## S-Adenosylmethioninamine

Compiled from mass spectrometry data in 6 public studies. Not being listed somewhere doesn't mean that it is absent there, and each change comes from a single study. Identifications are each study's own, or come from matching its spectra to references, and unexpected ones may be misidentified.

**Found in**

• cultured cells (Saccharomyces cerevisiae)  2 studies
• MIA PaCa-2 cells (Homo sapiens)  1 study
• hematopoietic stem and progenitor cells (Mus musculus)  1 study
• embryonic fibroblasts (Mus musculus)  1 study

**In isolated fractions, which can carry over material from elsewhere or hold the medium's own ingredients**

• culture medium (Mus musculus)  1 study

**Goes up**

• mouse embryonic fibroblasts | Pten knockout vs wild type | 3.8x (n=3)

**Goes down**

• met6 knockout Saccharomyces cerevisiae CEN.PK cells | 15 h methionine removal vs 0 h (methionine-supplemented) | 4.1x (n=3)